## gcvP1 Glycine dehydrogenase (decarboxylating) 1, Pseudomonas aeruginosa [Q9I137]

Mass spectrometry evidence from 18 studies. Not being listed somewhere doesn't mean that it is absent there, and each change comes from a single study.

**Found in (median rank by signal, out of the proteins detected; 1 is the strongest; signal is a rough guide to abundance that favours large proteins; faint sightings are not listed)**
cultured cells (Pseudomonas aeruginosa with Pseudomonas phage WCHPA-P1); rank 150 of 3400 (1 study)
cultured cells; rank 310 of 2700 (14 studies, middle half 190 to 480)
pellicle biofilm; rank 380 of 1800 (1 study)
cultured cells (Pseudomonas aeruginosa with Pseudomonas phage phiKZ); rank 620 of 3000 (2 studies, 590 to 660)

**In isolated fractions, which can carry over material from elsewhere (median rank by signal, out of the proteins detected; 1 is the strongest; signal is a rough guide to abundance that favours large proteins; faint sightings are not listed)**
cultured cells, membranes; rank 310 of 3600 (1 study)
cultured cells, extracellular vesicles; rank 340 of 1200 (1 study)

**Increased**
Pseudomonas aeruginosa cultured in LB medium to early stationary phase | oxaborole-resistant mutant 5 vs wild type | 3.1× (n=4)
Pseudomonas aeruginosa cultured in LB medium to early stationary phase | oxaborole-resistant mutant 7 vs wild type | 3× (n=4)
Pseudomonas aeruginosa cultured in LB medium to early stationary phase | oxaborole-resistant mutant 10 vs wild type | 1.9× (n=4)
Pseudomonas aeruginosa cultured in LB medium to early stationary phase | oxaborole-resistant mutant 11 vs wild type | 2.6× (n=4)

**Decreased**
Pseudomonas aeruginosa UCBPP-PA14 cells in MOPS minimal medium | nutrient-replete growth vs 48 h nitrogen starvation | 8.4× (n=4)